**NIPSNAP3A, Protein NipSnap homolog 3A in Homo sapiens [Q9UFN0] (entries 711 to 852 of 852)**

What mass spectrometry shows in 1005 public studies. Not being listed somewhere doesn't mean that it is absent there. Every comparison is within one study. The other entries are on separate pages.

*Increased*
  day 6 vs day 0 of neuronal differentiation — H9 human embryonic stem cells differentiating into induced neurons by NGN2 induction — 4.9-fold (n=2); this study has 3 more such comparisons
  9 days of differentiation vs undifferentiated iPSCs — human iPSC-derived NGN2-induced glial-free excitatory neurons (igNeurons) differentiated from iPSCs — 7.7-fold (n=3)
  day 40 neurons vs undifferentiated iPSCs — human iPSC-derived NGN2-induced glial-free excitatory neurons (igNeurons) differentiated from iPSCs — 30-fold (n=3)
  day 7 of neuronal induction vs undifferentiated iPSCs — human iPSC-derived cells carrying doxycycline-inducible NGN2, cultured feeder-free — 13-fold (n=3)
  day 14 of neuronal induction vs undifferentiated iPSCs — human iPSC-derived cells carrying doxycycline-inducible NGN2, cultured feeder-free — 14-fold (n=3)
  day 60 vs day 5 of maturation, wild type — human iPSC-derived cardiomyocytes — 13-fold (n=3)
  day 60 vs day 5 of maturation, cTnC D65A mutant — human iPSC-derived cardiomyocytes — 9-fold (n=3)
  iPSC-derived endothelial cells (day 21) vs undifferentiated iPSCs — human iPSC-derived endothelial cells vs human induced pluripotent stem cells — 8.9-fold (n=3)
  day 17 of differentiation vs day 0 — human induced pluripotent stem cells differentiated into keratinocytes in culture — 3.3-fold (n=5)
  day 3 of neuronal differentiation vs undifferentiated iPSCs — human KOLF2.1J iPSCs differentiated into neurons in culture — 5.8-fold (n=5)
  day 7 of neuronal differentiation vs undifferentiated iPSCs — human KOLF2.1J iPSCs differentiated into neurons in culture — 9.9-fold (n=5)
  day 10 of neuronal differentiation vs undifferentiated iPSCs — human KOLF2.1J iPSCs differentiated into neurons in culture — 8.7-fold (n=5)
  day 14 of neuronal differentiation vs undifferentiated iPSCs — human KOLF2.1J iPSCs differentiated into neurons in culture — 9.8-fold (n=5); this study has 2 more such comparisons
  day 3 vs day 0 of doxycycline-induced NGN3 differentiation — human NGN3-inducible iPSC-derived neurons (NGN3m line) differentiated in culture — 5-fold (n=3)
  day 5 vs day 0 of doxycycline-induced NGN3 differentiation — human NGN3-inducible iPSC-derived neurons (NGN3m line) differentiated in culture — 11-fold (n=3)
  day 5 vs day 3 of doxycycline-induced NGN3 differentiation — human NGN3-inducible iPSC-derived neurons (NGN3m line) differentiated in culture — 2.1-fold (n=3)
  day 4 of differentiation vs day 0 iPSCs — human Ff-I01 iPSCs differentiated into hepatocyte-like cells in 2D culture — 2.2-fold (n=2)
  day 7 of differentiation vs day 0 iPSCs — human Ff-I01 iPSCs differentiated into hepatocyte-like cells in 2D culture — 2.7-fold (n=3)
  day 9 of differentiation vs day 0 iPSCs — human Ff-I01 iPSCs differentiated into hepatocyte-like cells in 2D culture — 3.5-fold (n=3)
  day 11 of differentiation vs day 0 iPSCs — human Ff-I01 iPSCs differentiated into hepatocyte-like cells in 2D culture — 4.1-fold (n=3); this study has 3 more such comparisons
  apical-out suspension culture vs Matrigel culture, both in differentiation medium for 6 days — human jejunal enteroids derived from adult stem cells — 2.3-fold (n=4)
  activation for 6 h vs unstimulated — human Jurkat T cells — 2.2-fold (n=3)
  PMA vs untreated, in SNORD127-inactivated cells — human K562 cells with SNORD127 gene inactivated — 12-fold (n=3)
  PMA vs untreated, in SNORD98-inactivated cells — human K562 cells with SNORD98 gene inactivated — 6.1-fold (n=4)
  PMA vs untreated, in SNORD91A-inactivated cells — human K562 cells with SNORD91A gene inactivated — 6.3-fold (n=4)
  differentiation day 1 (24 h) vs proliferating myoblasts (day -1) — immortalized human KM155C25 skeletal muscle satellite cells — 1.3-fold (n=3)
  differentiation day 2 (48 h) vs proliferating myoblasts (day -1) — immortalized human KM155C25 skeletal muscle satellite cells — 1.4-fold (n=3)
  differentiation day 3 (72 h) vs proliferating myoblasts (day -1) — immortalized human KM155C25 skeletal muscle satellite cells — 1.4-fold (n=3)
  differentiation day 4 (96 h) vs proliferating myoblasts (day -1) — immortalized human KM155C25 skeletal muscle satellite cells — 1.4-fold (n=3)
  apalutamide-resistant vs parental — human LNCaP prostate cancer cells grown in 2D culture — 2.6-fold (n=3)
  bicalutamide-resistant vs parental — human LNCaP prostate cancer cells grown as 3D organoids in matrix — 1.6-fold (n=4)
  apalutamide-resistant vs parental — human LNCaP prostate cancer cells grown as 3D organoids in matrix — 2.2-fold (n=4)
  compound T (48 h) vs DMSO — human LNCaP cells — 1.6-fold (n=3)
  TGF-β1 (10 days) vs untreated — human MCF10A cells — 1.4-fold (n=2)
  co-culture with neural progenitor cells vs spheroids alone — human MCF-7 breast cancer cells FACS-sorted from 3D spheroids — 1.4-fold (n=4)
  STARD7 shRNA knockdown vs control shRNA — human MCF7 breast cancer cells — 1.9-fold (n=3)
  tamoxifen-resistant (TAMR) vs parental, both serum-starved and unstimulated — human MCF7 breast cancer cells — 2.3-fold (n=3)
  tamoxifen-resistant (TAMR) cells with 4-hydroxytamoxifen vs parental cells in normal medium — human MCF7 breast cancer cells — 2.4-fold (n=3)
  CD44 siRNA knockdown vs control — human MDA-MB-231 breast cancer cells — 1.3-fold (n=3)
  palbociclib (7 days) vs DMSO, in serum-containing medium — human MDA-MB-231 breast cancer cells — 2.4-fold (n=2)
  palbociclib (7 days) vs DMSO, serum-free medium for the last 24 h — human MDA-MB-231 breast cancer cells — 1.9-fold (n=3)
  palbociclib (7 days) vs DMSO — serum-free culture medium of human MDA-MB-231 breast cancer cells — 1.4-fold (n=3)
  pomalidomide (24 h) vs DMSO — human MM.1S multiple myeloma cells — 3-fold (n=2)
  palbociclib (24 h) vs DMSO — human MM.1S multiple myeloma cells — 2.3-fold (n=2)
  YKL-06-102 (24 h) vs DMSO — human MM.1S multiple myeloma cells — 3.4-fold (n=2)
  PMA (96 h) vs untreated — human MO3.13 oligodendroglial cell line — 1.7-fold (n=3)
  100 nM crenolanib vs DMSO control — human MOLM-14 acute myeloid leukemia cells — 1.5-fold (n=3)
  crenolanib plus HPI-1 combination vs DMSO control — human MOLM-14 acute myeloid leukemia cells — 1.5-fold (n=3)
  ALKAL2 with lorlatinib vs ALKAL2 alone, 24 h — human NB1 neuroblastoma cells — 1.4-fold (n=2)
  day 120 vs day 40 in hSYN1::dTomato+ neurons — hSYN1::dTomato-positive cells FACS-sorted from telencephalic organoids grown from human H9 dual reporter stem cells — 1.5-fold (n=3)
  BCL2 inhibitor (72 h) vs DMSO — human high-grade serous ovarian cancer cells — 1.7-fold (n=3)
  MEK inhibitor (72 h) vs DMSO — human high-grade serous ovarian cancer cells — 2-fold (n=3)
  RMC-7977 (168 h) vs DMSO — human PANC-1 pancreatic cancer cells — 2.4-fold (n=3)
  day 59 duct-like organoids vs day 13 pancreatic progenitors — pancreatic cells differentiated in vitro from human embryonic stem cell line HUES8 — 1.3-fold (n=3)
  500 nM brequinar (7 days) vs DMSO — human PaTu-8902 pancreatic cancer cells — 2.4-fold (n=3)
  5 uM brequinar (7 days) vs DMSO — human PaTu-8902 pancreatic cancer cells — 1.8-fold (n=3)
  5 uM brequinar (24 h) vs DMSO — human PaTu-8988T pancreatic cancer cells — 1.6-fold (n=3)
  ZNF217 knockout vs wild type — human RC-K8 lymphoma cell clones — 2-fold (n=4)
  day 8 vs day 0 of neuronal induction, 2D culture — human ReNcell neural stem cells differentiated into neurons — 2.8-fold (n=2)
  day 18 vs day 0 of neuronal induction, 2D culture — human ReNcell neural stem cells differentiated into neurons — 3.4-fold (n=2)
  day 3 vs day 0 of neuronal induction, 3D culture — human ReNcell neural stem cells differentiated into neurons — 1.8-fold (n=2)
  day 8 vs day 0 of neuronal induction, 3D culture — human ReNcell neural stem cells differentiated into neurons — 2.1-fold (n=2)
  day 18 vs day 0 of neuronal induction, 3D culture — human ReNcell neural stem cells differentiated into neurons — 2.1-fold (n=2)
  10 µM TBBPA vs DMSO (8 days) — in vitro differentiated human SGBS adipocytes — 1.5-fold (n=4)
  retinoic acid (7 days) vs vehicle — human SH-SY5Y neuroblastoma cells — 1.6-fold (n=3)
  differentiated vs undifferentiated, wild type — human SH-SY5Y neuroblastoma cells — 2.3-fold (n=3)
  FT671 vs DMSO, undifferentiated — human SH-SY5Y neuroblastoma cells — 3.4-fold (n=3)
  retinoic acid in 10% FBS for 6 days vs undifferentiated — human SH-SY5Y neuroblastoma cells — 1.7-fold (n=3)
  differentiation for 10 days vs undifferentiated, wild type — human SH-SY5Y neuroblastoma cells — 3.7-fold (n=3)
  long-term endurance training vs untrained, in men — vastus lateralis skeletal muscle of adult men — 1.3-fold (n=9)
  abrocitinib 4 weeks vs before treatment, lesional skin — skin tape strips from adults with moderate-to-severe atopic dermatitis, abrocitinib arm — 1.8-fold (n=11)
  8 days vs 0 min of differentiation — human pluripotent stem cells differentiating into cerebral organoids — 1.6-fold (n=4)
  day 60 vs day 40 — intact dorsal forebrain-enriched telencephalic organoids grown from human H9 embryonic stem cells — 1.4-fold (n=3)
  day 90 vs day 60 — intact dorsal forebrain-enriched telencephalic organoids grown from human H9 embryonic stem cells — 1.4-fold (n=3)
  20 nm ammonium gold nanoparticles (15 µg/mL, 24 h) vs untreated — undifferentiated human THP-1 monocytic cells — 1.7-fold (n=3)
  Semliki Forest virus infection vs mock — human THP-1 cells — 2-fold (n=4)
  MVA infection (12 h) vs mock-infected (12 h) — PMA-differentiated human THP-1 macrophages — 1.6-fold (n=2)
  MVA infection with cytosine arabinoside (12 h) vs mock-infected (12 h) — PMA-differentiated human THP-1 macrophages — 1.6-fold (n=2)
  PMA-differentiated M0 macrophages vs undifferentiated THP-1 monocytes — PMA-differentiated human THP-1 macrophages vs human THP-1 cells — 1.8-fold (n=3)
  DON plus prostratin vs untreated — human U937 promonocytic cells — 1.4-fold (n=3)
  reconditioning with whole blood vs decellularized — tissue-engineered human veins — 1.7-fold (n=15)

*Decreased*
  SARS-CoV-2 infection vs mock — primary human brain astrocytes cultured from healthy cortical tissue — 1.8-fold (n=3)
  HIV-1 and SARS-CoV-2 co-infection vs mock — primary human brain astrocytes cultured from healthy cortical tissue — 1.9-fold (n=3)
  hESC-macrophage engraftment vs no macrophages, day 3 — engineered cardiac microtissues from human embryonic stem cell-derived cardiomyocytes and fibroblasts — 1.5-fold (n=7)
  hESC-macrophage engraftment vs no macrophages, day 14 — engineered cardiac microtissues from human embryonic stem cell-derived cardiomyocytes and fibroblasts — 1.8-fold (n=9)
  96 h after BCR stimulation vs before stimulation — primary chronic lymphocytic leukemia B cells from peripheral blood of patients, cultured ex vivo — 1.7-fold (n=6)
  colorectal cancer vs adenoma — colorectal carcinoma tissue vs colorectal adenoma tissue — 2-fold (n=30)
  FBL knockdown vs scrambled control, 96 h — cultured human cells — 1.4-fold (n=3)
  AAV5 triple transfection (72 h) vs mock transfection — human FreeStyle 293-F (HEK293) suspension cells — 2.3-fold (n=3)
  HNF4A DNA-binding domain deletion vs wild type, at day 9 — hepatic progenitor cells (day 9 of differentiation) derived from human embryonic stem cells — 1.6-fold (n=4)
  HNF4A DNA-binding domain deletion vs wild type, at day 16 — immature hepatocytes (day 16 of differentiation) derived from human embryonic stem cells — 1.7-fold (n=4)
  sodium butyrate plus IL-5 (5 days) vs undifferentiated — human HL-60 clone 15 cells — 1.6-fold (n=4)
  iPSC 201B7 vs parental dermal fibroblasts — human induced pluripotent stem cells 201B7 vs human dermal fibroblasts HDF1388 in culture — 4.6-fold (n=3)
  lesional psoriasis skin vs healthy control skin — laser-microdissected inner epidermis (excluding stratum corneum) of human skin biopsies — 1.8-fold (n=8)
  chronic BRAF-inhibitor resistant vs parental, both DMSO-treated — human K029A melanoma cells — 1.8-fold (n=3)
  MYLIP knockdown vs non-targeting control — lysosomes isolated by Lyso-IP from human K562 CRISPRi cells (total lysosomal extract) — 1.3-fold (n=3)
  hepatocellular carcinoma tumor vs adjacent non-tumor tissue — liver tissue from patients with hepatocellular carcinoma — 2.3-fold (n=124)
  FGF2 (24 h) vs control — human MCF-7 breast cancer cells — 1.8-fold (n=3)
  TR-57 (150 nM, 48 h) vs DMSO vehicle — human MDA-MB-231 triple-negative breast cancer cells — 2.8-fold (n=11)
  TA shRNA knockdown vs wild type (10 days) — human MKL-1 Merkel cell carcinoma cells — 2.4-fold (n=3)
  wild-type COX4I1 cDNA vs empty vector — mitochondria isolated from COX4I1-knockout human MOLM-13 leukemia cells — 1.4-fold (n=3)
  sotorasib plus JWJ-01-306 vs sotorasib alone (5 days) — human pancreatic ductal adenocarcinoma cells — 1.6-fold (n=3)
  48 h after enzymatic dissociation vs undissociated monolayer — human induced pluripotent stem cell-derived retinal pigment epithelium monolayers — 1.4-fold (n=3)
  7 days after wounding vs 1 day after wounding — full-thickness skin biopsies from leg wounds of healthy older adults — 1.4-fold (n=14)
  500 nM decitabine vs untreated — human SKOV3-IP1 ovarian cancer cells — 2-fold (n=3)
  periprosthetic joint infection vs non-infectious arthroplasty failure — sonicate fluid from arthroplasty components removed at revision surgery from people — 1.9-fold (n=24)
  primary ciliary dyskinesia vs cystic fibrosis before therapy — sputum of adults and adolescents — 1.6-fold (n=29)
  CPSF6 knockdown vs non-silencing control, both at 37 °C — human U-2 OS osteosarcoma cells — 2.2-fold (n=4)
  CPSF6 knockdown vs non-silencing control, both at 32 °C — human U-2 OS osteosarcoma cells — 2.3-fold (n=4)
  CPSF6 knockdown vs non-silencing control, both at 39 °C — human U-2 OS osteosarcoma cells — 2.9-fold (n=4)

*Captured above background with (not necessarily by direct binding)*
  6psHA pull-down vs biotin alone — pull-downs with NeutrAvidin beads from lysates of human bone marrow stromal cells — quantified only in 6psHA (n=5)
  ppsHA pull-down vs biotin alone — pull-downs with NeutrAvidin beads from lysates of human bone marrow stromal cells — quantified only in ppsHA (n=5)
  Ap3A photoaffinity probe with UV vs beads only — streptavidin pull-downs from human HEK293T cell lysate — quantified only in Ap3A probe (n=3)
  Ap3A photoaffinity probe vs control compound con-1 — streptavidin pull-downs from human HEK293T cell lysate — quantified only in Ap3A probe (n=3)
  Ap3A photoaffinity probe with UV vs without UV — streptavidin pull-downs from human HEK293T cell lysate — quantified only in Ap3A probe (n=3)
  AFG3L2-His pull-down vs cells without His-tagged bait — anti-His pull-downs from human HEK293T Flp-In T-REx cells after DSP cross-linking and digitonin lysis — 3-fold (n=4)

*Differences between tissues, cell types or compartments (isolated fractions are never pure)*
  density fraction 4 (endo-lysosomal-enriched EVs) vs fraction 1 (plasma membrane-enriched EVs) — extracellular vesicles isolated by density gradient from postmortem brain tissue of individuals with Alzheimer's disease — 1.7-fold lower (n=8)
  density fraction 7 (mitochondria-enriched EVs) vs fraction 4 (endo-lysosomal-enriched EVs) — extracellular vesicles isolated by density gradient from postmortem brain tissue of individuals with Alzheimer's disease — 3.3-fold higher (n=8)
  density fraction 8 vs fraction 1 — extracellular vesicles isolated by density gradient from postmortem brain tissue of individuals with Alzheimer's disease — 2.3-fold higher (n=5)
  immune-enriched vs tumor-enriched cellular neighborhood — archival FFPE triple-negative breast cancer tissue, laser-microdissected cellular neighborhoods — 1.5-fold lower (n=4)
  membrane/organelle fraction vs cytosol, resting cells — Homo sapiens CD4+ T cells — 7.5-fold higher (n=3)
  isolated cerebral vessels vs bulk cortical tissue — cortical brain tissue of healthy adult humans — 2.2-fold higher (n=4)
  exomeres vs extracellular vesicle pellet, 2D culture — conditioned medium of human DiFi colorectal cancer cells — quantified only in Exomere 2D (n=3)
  exomeres vs extracellular vesicle pellet, 3D culture — conditioned medium of human DiFi colorectal cancer cells — 3.2-fold higher (n=3)
  fibroblasts vs embryonic stem cells — Homo sapiens — 4.1-fold higher (n=3)
  foreskin fibroblasts vs H9 embryonic stem cells — Homo sapiens — 1.3-fold higher (n=3)
  foreskin fibroblasts vs HS980 embryonic stem cells — Homo sapiens — 1.8-fold higher (n=3)
  nuclear fraction vs cytoplasmic fraction — Homo sapiens HEK293F cells — 3.2-fold lower (n=4)
  hepatic stellate cells vs hepatocytes — Homo sapiens — 2.7-fold lower (n=3)
  HepG2 cells vs PH5CH hepatocytes — Homo sapiens — 1.5-fold higher (n=3)
  HUVECs vs iPSCs — Homo sapiens — 11-fold higher (n=3)
  KURAMOCHI vs CAOV3 cells — Homo sapiens — 1.8-fold higher (n=6)
  CD44-negative GLAST-negative oligodendrocyte-like cells vs CD44-positive GLAST-positive astrocyte-like cells — sorted cells of the IDH1-mutant astrocytoma-derived line LGG275 after growth factor withdrawal — 1.6-fold lower (n=3)
  liver sinusoidal endothelial cells vs hepatocytes — Homo sapiens — 6.7-fold lower (n=3)
  MoVes vs small EVs — extracellular vesicles from human MDA-MB-231 breast cancer cells — 50-fold higher (n=3)
  nucleus vs whole cell input — human neural stem cells — 2.6-fold lower (n=4)
  nucleus vs cytosol — human neural stem cells — 2.5-fold lower (n=4)
  hSYN1::dTomato+ neurons vs SOX2::EGFP+ progenitors at day 60 — Homo sapiens — 1.5-fold higher (n=3)
  hSYN1::dTomato+ neurons vs SOX2::EGFP+ progenitors at day 90 — Homo sapiens — 1.6-fold higher (n=3)
  hSYN1::dTomato+ neurons vs SOX2::EGFP+ progenitors at day 120 — Homo sapiens — 1.6-fold higher (n=3)
  ductal organoids vs exocrine tissue — Homo sapiens — 3.2-fold lower (n=2)
  islets vs exocrine tissue, non-pregnant — Homo sapiens — 1.9-fold higher (n=6)